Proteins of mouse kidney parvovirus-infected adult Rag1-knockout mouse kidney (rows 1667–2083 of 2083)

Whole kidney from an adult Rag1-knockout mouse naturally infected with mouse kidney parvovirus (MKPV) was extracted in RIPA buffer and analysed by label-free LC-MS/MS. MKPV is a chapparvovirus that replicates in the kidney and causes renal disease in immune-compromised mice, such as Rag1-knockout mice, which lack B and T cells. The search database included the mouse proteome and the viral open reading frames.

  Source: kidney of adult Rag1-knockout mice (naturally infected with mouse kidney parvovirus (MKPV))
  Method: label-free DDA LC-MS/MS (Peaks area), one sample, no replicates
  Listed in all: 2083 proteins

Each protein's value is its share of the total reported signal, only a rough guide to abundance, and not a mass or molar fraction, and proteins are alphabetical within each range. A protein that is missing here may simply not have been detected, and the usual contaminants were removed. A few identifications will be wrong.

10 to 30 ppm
Symbol	Protein name
Abcc4	ATP-binding cassette sub-family C (CFTR/MRP) member 4
Abhd12	Lysophosphatidylserine lipase ABHD12
Acad10	Acyl-CoA dehydrogenase family member 10
Ace	Angiotensin-converting enzyme
Acnat1	Acyl-coenzyme A amino acid N-acyltransferase 1
Acnat2	Acyl-coenzyme A amino acid N-acyltransferase 2
Acot6	Acyl-coenzyme A thioesterase 6
Acot8	Acyl-coenzyme A thioesterase 8
Acsl5	Long-chain-fatty-acid--CoA ligase 5
Akr1b10	Aldo-keto reductase family 1 member B10 (aldose reductase)
Akr1c12	Aldo-keto reductase a
Alad	Delta-aminolevulinic acid dehydratase
Aldh16a1	Aldehyde dehydrogenase family 16 member A1
Amy2a1	Amylase 2a1
Amy2a5	Pancreatic alpha-amylase 2a5
Apoa4	Apolipoprotein A-IV
Atp1a3	Sodium/potassium-transporting ATPase subunit alpha-3
Bclaf1	Bcl-2-associated transcription factor 1
Bsnd	Barttin
Bzw1	eIF5-mimic protein 2
C5	Complement C5
Ca12	Carbonic anhydrase 12
Cacna2d1	Voltage-dependent calcium channel subunit alpha-2/delta-1
Car12	Car12 protein
Cask	Peripheral plasma membrane protein CASK
Casp8	Caspase-8
Cd74	H-2 class II histocompatibility antigen gamma chain
Chchd6	MICOS complex subunit
Chmp1a	Charged multivesicular body protein 1a
Clmn	Calmin
Cltrn	Collectrin
Cops3	COP9 signalosome complex subunit 3
Cops6	COP9 signalosome complex subunit 6
Cox15	Heme A synthase COX15
Cpq	Carboxypeptidase Q
Cpsf6	Cleavage and polyadenylation specificity factor subunit 6
Csde1	Cold shock domain-containing protein E1
Csk	Tyrosine-protein kinase CSK
Ctbp1	C-terminal-binding protein 1
Cul3	Cullin-3
Cul5	Cullin-5
Cyb5r1	NADH-cytochrome b5 reductase 1
Ddx46	Probable ATP-dependent RNA helicase DDX46
Decr2	Peroxisomal 2,4-dienoyl-CoA reductase [(3E)-enoyl-CoA-producing]
Ecpas	Proteasome adapter and scaffold protein ECM29
Eef1d	Elongation factor 1-delta
Eif2a	Eukaryotic translation initiation factor 2A
Eif5	Eukaryotic translation initiation factor 5
Epb41	Protein 4.1
F13a1	Coagulation factor XIII A chain
F2	Prothrombin
Fabp5	Fatty acid-binding protein 5
Faf2	FAS-associated factor 2
Fdps	Farnesyl pyrophosphate synthase
Fn3krp	Ketosamine-3-kinase
Fuca2	Plasma alpha-L-fucosidase
Fxr1	Fragile X mental retardation syndrome-related protein 1
Gbp7	Guanylate-binding protein 7
Gcat	2-amino-3-ketobutyrate coenzyme A ligase, mitochondrial
Gfm1	Elongation factor G, mitochondrial
Ggt5	Glutathione hydrolase 5 proenzyme
Glo1	Lactoylglutathione lyase
Gm10639	Glutathione S-transferase
Gm43738	Predicted gene 43738
Gmppb	Mannose-1-phosphate guanylyltransferase catalytic subunit beta
Gorasp2	Golgi reassembly-stacking protein 2
Gprc5c	G protein-coupled receptor family C group 5 member C
H2-Q10	H-2 class I histocompatibility antigen, Q10 alpha chain
Hgs	Hepatocyte growth factor-regulated tyrosine kinase substrate
Hnrnph1	Heterogeneous nuclear ribonucleoprotein H
Hnrnpll	Heterogeneous nuclear ribonucleoprotein L-like
Hsd3b2	3 beta-hydroxysteroid dehydrogenase/Delta 5-->4-isomerase type 2
Hsd3b3	3 beta-hydroxysteroid dehydrogenase/Delta 5-->4-isomerase type 3
Hsd3b6	3 beta-hydroxysteroid dehydrogenase/Delta 5-->4-isomerase type 6
Htra2	Serine protease HTRA2 mitochondrial
Ipo7	Importin-7
Kpna4	Importin subunit alpha-3
Krt20	Keratin, type I cytoskeletal 20
Lactb	Serine beta-lactamase-like protein LACTB, mitochondrial
Lima1	LIM domain and actin-binding protein 1
Lsm8	U6 snRNA-associated Sm-like protein LSm8
Man2c1	Alpha-mannosidase 2C1
Maoa	Amine oxidase [flavin-containing] A
Maob	Amine oxidase [flavin-containing] B
Map4	Microtubule-associated protein
Me3	NADP-dependent malic enzyme, mitochondrial
Mrc2	C-type mannose receptor 2
Mrpl41	Large ribosomal subunit protein mL41
Mrpl58	Immature colon carcinoma transcript 1 isoform CRA_c
Mrps34	Small ribosomal subunit protein mS34
Msi2	RNA-binding protein Musashi homolog 2
Mtdh	Protein LYRIC
Mtnd4	NADH-ubiquinone oxidoreductase chain 4
Mug1	Murinoglobulin-1
Myl9	Myosin regulatory light polypeptide 9
Nit1	Deaminated glutathione amidase
Nqo2	Ribosyldihydronicotinamide dehydrogenase [quinone]
Nsdhl	Sterol-4-alpha-carboxylate 3-dehydrogenase, decarboxylating
Nsun2	tRNA (cytosine(34)-C(5))-methyltransferase
Pabpc4	Polyadenylate-binding protein
Pafah2	Platelet-activating factor acetylhydrolase 2, cytoplasmic
Palld	Palladin
Paox	Peroxisomal N(1)-acetyl-spermine/spermidine oxidase
Pdcd10	Programmed cell death protein 10
Pds5b	Sister chromatid cohesion protein PDS5 homolog B
Pgam2	Phosphoglycerate mutase 2
Pitpnb	Phosphatidylinositol transfer protein beta isoform
Plaa	Phospholipase A-2-activating protein
Ppic	Peptidyl-prolyl cis-trans isomerase C
Ppp1r11	E3 ubiquitin-protein ligase PPP1R11
Ppp5c	Serine/threonine-protein phosphatase 5
Ppp6r3	Serine/threonine-protein phosphatase 6 regulatory subunit 3
Prkaa1	Non-specific serine/threonine protein kinase
Prkar1a	cAMP-dependent protein kinase type I-alpha regulatory subunit
Prkra	Interferon-inducible double-stranded RNA-dependent protein kinase activator A
Prph	Peripherin
Psmb7	Proteasome subunit beta type-7
Rab35	Ras-related protein Rab-35
Rab3ip	RAB3A interacting protein isoform CRA_b
Ranbp2	E3 SUMO-protein ligase RanBP2
Rap1gds1	Rap1 GTPase-GDP dissociation stimulator 1
Rbm47	RNA-binding protein 47
Rdh16f2	Cis-retinol/3alpha hydroxysterol short-chain dehydrogenase-like protein
Rps27	40S ribosomal protein S27
Rps6ka3	Non-specific serine/threonine protein kinase
Rraga	Ras-related GTP-binding protein A
S100a4	Protein S100-A4
Safb	Scaffold attachment factor B1
Sbds	Ribosome maturation protein SBDS
Scly	Selenocysteine lyase
Scrn3	Secernin-3
Seh1l	Nucleoporin SEH1
Septin6	Septin-6
Serpine2	Glia-derived nexin
Skp1	S-phase kinase-associated protein 1
Slc25a45	Solute carrier family 25 member 45
Snf8	Vacuolar-sorting protein SNF8
Snrpe	Small nuclear ribonucleoprotein E
Snrpf	Small nuclear ribonucleoprotein F
Snx18	Sorting nexin
Spcs2	MCG7038 isoform CRA_a
Srp54	Signal recognition particle subunit SRP54
Srp54b	Signal recognition particle 54 kDa protein
Srsf10	Serine/arginine-rich-splicing factor 10
Ssr4	Translocon-associated protein subunit delta
Stxbp3	Syntaxin-binding protein 3
Sugt1	Protein SGT1 homolog
Sun2	SUN domain-containing protein 2
Syne1	Nesprin-1
Tars1	Threonine--tRNA ligase 1, cytoplasmic
Tes	Testin
Tmed7	Transmembrane p24-trafficking protein 7
Tmlhe	Trimethyllysine dioxygenase, mitochondrial
Tns3	Tensin-3
Tpp2	Tripeptidyl-peptidase 2
Ttc38	Tetratricopeptide repeat protein 38
Ttll12	Tubulin--tyrosine ligase-like protein 12
Tubb6	Tubulin beta-6 chain
U2surp	U2 snRNP-associated SURP motif-containing protein
Uba7	Ubiquitin-like modifier-activating enzyme 7
Ubtf	Nucleolar transcription factor 1
Ufc1	Ubiquitin-fold modifier-conjugating enzyme 1
Usp9x	Probable ubiquitin carboxyl-terminal hydrolase FAF-X
Usp9y	Ubiquitin carboxyl-terminal hydrolase 9Y

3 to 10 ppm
Gene	Name
Aarsd1	Alanyl-tRNA editing protein Aarsd1
Acin1	Apoptotic chromatin condensation inducer in the nucleus
Acy1	Aminoacylase-1
Adprs	ADP-ribosylhydrolase ARH3
Afg1l	AFG1-like ATPase
Ago2	Protein argonaute-2
Agrn	Agrin
Akap12	A-kinase anchor protein 12
Akap8	A-kinase anchor protein 8
Aldh1b1	Aldehyde dehydrogenase X, mitochondrial
Ap1m2	AP-1 complex subunit mu-2
Apip	Methylthioribulose-1-phosphate dehydratase
Atl2	Atlastin-2
Atp1a2	Sodium/potassium-transporting ATPase subunit alpha
Atp2a1	Sarcoplasmic/endoplasmic reticulum calcium ATPase 1
Atp6v0a1	V-type proton ATPase subunit a
B4galt1	Beta-1 4-galactosyltransferase 1
Bin1	Bin1 protein
Ca5b	Carbonic anhydrase 5B, mitochondrial
Cad	CAD protein
Ccar2	Cell cycle and apoptosis regulator protein 2
Ccdc93	Coiled-coil domain-containing protein 93
Cdc5l	Cell division cycle 5-like protein
Chmp5	Charged multivesicular body protein 5
Ckap5	Cytoskeleton-associated protein 5
Clpb	Mitochondrial disaggregase
Clptm1	Putative lipid scramblase CLPTM1
Cops5	COP9 signalosome complex subunit 5
Cops7a	COP9 signalosome complex subunit 7a
Cpne1	Copine-1
Ctps1	CTP synthase 1
Cyp2s1	Cytochrome P450 2S1
Cyp4a10	Cytochrome P450 4A10
Cyp51a1	Lanosterol 14-alpha demethylase
Dag1	Dystroglycan 1
Dap3	28S ribosomal protein S29 mitochondrial
Dcakd	Dephospho-CoA kinase domain-containing protein
Deptor	DEP domain-containing mTOR-interacting protein
Dnajb1	DnaJ homolog subfamily B member 1
Dnajb4	DnaJ homolog subfamily B member 4
Dock1	Dedicator of cytokinesis protein 1
Eefsec	Selenocysteine-specific elongation factor
Efhd1	EF-hand domain-containing protein D1
Enpp1	Ectonucleotide pyrophosphatase/phosphodiesterase 1 isoform CRA_d
Ewsr1	RNA-binding protein EWS
Exoc4	Exocyst complex component 4
Fcgr2	Low affinity immunoglobulin gamma Fc region receptor II
Fcgr2b	Fc receptor IgG low affinity IIb
Fis1	Mitochondrial fission 1 protein
Fkbp8	Peptidyl-prolyl cis-trans isomerase FKBP8
Fnta	Protein farnesyltransferase/geranylgeranyltransferase type-1 subunit alpha
Frmd8	FERM domain-containing protein 8
Gabpa	GA-binding protein alpha chain
Gart	Trifunctional purine biosynthetic protein adenosine-3
Gbe1	1,4-alpha-glucan-branching enzyme
Gbp9	Guanylate-binding protein 9
Ggh	Gamma-glutamyl hydrolase
Git1	ARF GTPase-activating protein GIT1
Git2	ARF GTPase-activating protein GIT2
Gm27029	Predicted gene 27029
Gnpda2	Glucosamine-6-phosphate isomerase
Gphn	Gephyrin
Gpld1	Phosphatidylinositol-glycan-specific phospholipase D
Gsta2	Glutathione S-transferase A2
Gucy1a1	Guanylate cyclase soluble subunit alpha-1
Gusb	Beta-glucuronidase
Hcfc1	Host cell factor 1
Hdac2	Histone deacetylase
Hint2	Adenosine 5'-monophosphoramidase HINT2
Hk2	Hexokinase-2
Hook3	Protein Hook homolog 3
Hspg2	Basement membrane-specific heparan sulfate proteoglycan core protein
Hsph1	Heat shock protein 105 kDa
Huwe1	E3 ubiquitin-protein ligase HUWE1
Iba57	Iron-sulfur cluster assembly factor IBA57, mitochondrial
Ifit3	Interferon-induced protein with tetratricopeptide repeats 3
Ifit3b	Interferon-induced protein with tetratricopeptide repeats 3B
Igbp1	Immunoglobulin-binding protein 1
Impa2	Inositol monophosphatase 2
Kif13b	Kinesin family member 13B
Klc4	Kinesin light chain 4
Kpna3	Importin subunit alpha-4
L1cam	Neural cell adhesion molecule L1
Llgl2	LLGL scribble cell polarity complex component 2
Lnpep	Leucyl-cystinyl aminopeptidase
Lrp6	Low-density lipoprotein receptor-related protein
Luc7l3	Luc7-like protein 3
Mecr	Enoyl-[acyl-carrier-protein] reductase, mitochondrial
Mia2	Melanoma inhibitory activity protein 2
Mrpl28	Large ribosomal subunit protein bL28m
Mrps23	28S ribosomal protein S23 mitochondrial
Mrrf	Ribosome-recycling factor, mitochondrial
Mtnd1	NADH-ubiquinone oxidoreductase chain 1
Mtrex	Exosome RNA helicase MTR4
Naprt	Nicotinate phosphoribosyltransferase
Nat8f3	N-acetyltransferase family 8 member 3
Nccrp1	F-box only protein 50
Nt5c3a	Cytosolic 5'-nucleotidase 3A
Nudt12	NAD-capped RNA hydrolase NUDT12
Nudt21	Cleavage and polyadenylation-specificity factor subunit 5
Nup205	MCG21756 isoform CRA_b
Nup210	Nuclear pore membrane glycoprotein 210
Ogdhl	Ogdhl protein
Osbpl8	Oxysterol-binding protein
Osbpl9	Oxysterol-binding protein
Pacsin3	Protein kinase C and casein kinase II substrate protein 3
Parvb	Beta-parvin
Pdk3	[Pyruvate dehydrogenase (acetyl-transferring)] kinase isozyme 3, mitochondrial
Pecam1	Platelet endothelial cell adhesion molecule
Pfas	Phosphoribosylformylglycinamidine synthase
Pfkm	ATP-dependent 6-phosphofructokinase, muscle type
Pgm5	Phosphoglucomutase-like protein 5
Plcd1	1-phosphatidylinositol 4,5-bisphosphate phosphodiesterase delta-1
Plxnb2	Plexin-B2
Podxl	Podocalyxin
Poglut3	Protein O-glucosyltransferase 3
Pon2	Serum paraoxonase/arylesterase 2
Ppm1b	Protein phosphatase 1B
Ppm1f	Protein phosphatase 1F
Ppp3ca	Protein phosphatase 3 catalytic subunit alpha
Ppp6c	Serine/threonine-protein phosphatase
Prmt5	Protein arginine N-methyltransferase 5
Ptgds	Prostaglandin-H2 D-isomerase
Ptgfrn	Prostaglandin F2 receptor negative regulator
Pxmp4	Peroxisomal membrane protein 4
Pycr3	Pyrroline-5-carboxylate reductase 3
Pygl	Glycogen phosphorylase, liver form
Rab5a	Ras-related protein Rab-5A
Rab5b	Ras-related protein Rab-5B
Rab8b	Ras-related protein Rab-8B
Rabl6	Rab-like protein 6
Rac2	Ras-related C3 botulinum toxin substrate 2
Retsat	All-trans-retinol 13,14-reductase
Rheb	GTP-binding protein Rheb
Rhoc	Rho-related GTP-binding protein RhoC
Rnf213	E3 ubiquitin-protein ligase RNF213
RO60	RNA-binding protein Ro60
Rprd1b	Regulation of nuclear pre-mRNA domain-containing protein 1B
Sar1a	GTP-binding protein SAR1a
Sar1b	Small COPII coat GTPase SAR1B
Sec24b	Sec24-related gene family member B (S. cerevisiae)
Sipa1l1	Signal-induced proliferation-associated 1-like protein 1
Slc22a8	Organic anion transporter 3
Smarca1	SWI/SNF-related matrix-associated actin-dependent regulator of chromatin subfamily A member 1
Smarca2	Probable global transcription activator SNF2L2
Smarca5	SWI/SNF-related matrix-associated actin-dependent regulator of chromatin subfamily A member 5
Smc3	Structural maintenance of chromosomes protein 3
Spta1	Spectrin alpha chain, erythrocytic 1
Sptb	Spectrin beta chain, erythrocytic
Src	Proto-oncogene tyrosine-protein kinase Src
Sult1a1	Sulfotransferase
Surf1	SURF1-like protein
Svil	Archvillin
Syne2	Nesprin-2
Tgfbi	Transforming growth factor-beta-induced protein ig-h3
Tial1	Nucleolysin TIAR
Triobp	TRIO and F-actin-binding protein
Trpv4	Transient receptor potential cation channel subfamily V member 4
Ube2z	Ubiquitin-conjugating enzyme E2 Z
Ublcp1	Ubiquitin-like domain-containing CTD phosphatase 1
Ubr4	E3 ubiquitin-protein ligase UBR4
Uchl3	Ubiquitin carboxyl-terminal hydrolase isozyme L3
Ugt1a6	UDP-glucuronosyltransferase 1A6
Ugt2b34	UDP-glucuronosyltransferase
Vac14	Protein VAC14 homolog
Vps25	Vacuolar protein-sorting-associated protein 25
Ybx3	Y-box-binding protein 3
Yme1l1	ATP-dependent zinc metalloprotease YME1L1

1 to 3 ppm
Gene	Description
Acss3	Acyl-CoA synthetase short-chain family member 3, mitochondrial
Akr1c6	Estradiol 17 beta-dehydrogenase 5
Arfip1	Arfaptin-1
Atp4a	Sodium/potassium-transporting ATPase subunit alpha
Atp5o	ATP synthase subunit O mitochondrial
Bzw2	eIF5-mimic protein 1
Ccdc22	Coiled-coil domain-containing protein 22
Clasp2	CLIP-associating protein 2
Clip2	CAP-Gly domain-containing linker protein 2
Ctps2	CTP synthase 2
Cyp2d9	Cytochrome P450 2D9
Ddx21	Nucleolar RNA helicase 2
Dhdh	Trans-1,2-dihydrobenzene-1,2-diol dehydrogenase
Eci3	Enoyl-CoA delta isomerase 3, peroxisomal
Epb41l3	Band 4.1-like protein 3
Epb41l5	Band 4.1-like protein 5
Epn1	Epsin-1
Epn3	Epsin-3
Fermt1	Fermitin family homolog 1
Gm3776	Glutathione S-transferase
Gm45808	Predicted gene 45808
Gsta1	Glutathione S-transferase A1
Gucy1b1	Guanylate cyclase soluble subunit beta-1
H2bc21	Histone H2B type 2-E
Hkdc1	Hexokinase HKDC1
Hmbs	Porphobilinogen deaminase
Hras	GTPase HRas
Hspa12b	Heat shock 70 kDa protein 12B
Hspa4l	Heat shock 70 kDa protein 4L
Ikbkb	Inhibitor of nuclear factor kappa-B kinase subunit beta
Ipo4	Importin-4
Klc1	Kinesin light chain 1
Lifr	Leukemia inhibitory factor receptor
Lpxn	Leupaxin
Lyn	Tyrosine-protein kinase Lyn
Met	Hepatocyte growth factor receptor
Mettl7a2	Methyltransferase-like 7A2
Mettl7a3	MCG123521 isoform CRA_a
Mia3	Transport and Golgi organization protein 1 homolog
Mroh1	MCG134445 isoform CRA_a
Mrpl19	Large ribosomal subunit protein bL19m
Myo1e	Unconventional myosin-Ie
Plekha6	Pleckstrin homology domain-containing family A member 6
Ppp1cc	Serine/threonine-protein phosphatase
Ppp2r5e	Serine/threonine-protein phosphatase 2A 56 kDa regulatory subunit
Pspc1	Paraspeckle component 1
Pum1	Pumilio homolog 1
Rad23b	UV excision repair protein RAD23 homolog B
Rap2c	Ras-related protein Rap-2c
Rps6ka1	Non-specific serine/threonine protein kinase
RTRAF	RNA transcription, translation and transport factor protein
Sept10	Septin-10
Septin10	Septin-10
Serpina3m	Serine protease inhibitor A3M
Snx7	Sorting nexin-7
Sptbn2	Spectrin beta chain
Tbcd	Tubulin-specific chaperone D
Trappc8	Trafficking protein particle complex 8
Tubb4a	Tubulin beta-4A chain
Txnrd2	Thioredoxin reductase 2 mitochondrial
Uap1	UDP-N-acetylhexosamine pyrophosphorylase
Ugt2b1	UDP-glucuronosyltransferase
Ugt2b17	UDP-glucuronosyltransferase 2B17
Ugt2b35	UDP-glucuronosyltransferase
Ugt2b37	UDP-glucuronosyltransferase
Ugt2b38	glucuronosyltransferase
Ugt2b5	UDP-glucuronosyltransferase
Vill	Villin-like protein
Yars2	Tyrosine--tRNA ligase, mitochondrial
Ybx2	Y-box-binding protein 2

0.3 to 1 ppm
Gene	Protein name
Ank1	Ankyrin-1
Cast	Calpastatin
Ctnna2	Catenin alpha-2
Ddx18	ATP-dependent RNA helicase DDX18
Efr3a	Protein EFR3 homolog A
Gbp6	Guanylate-binding protein 6
Gm43302	Predicted gene 43302
Gm4788	Predicted gene 4788
Gna14	Guanine nucleotide-binding protein subunit alpha-14
Hk3	Hexokinase-3
Macf1	Microtubule-actin cross-linking factor 1
Prkar2b	cAMP-dependent protein kinase type II-beta regulatory subunit
Rab11a	Ras-related protein Rab-11A
Thap4	Peroxynitrite isomerase THAP4

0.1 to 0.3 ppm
Gene	Name
H2-Q2	Histocompatibility 2 Q region locus 2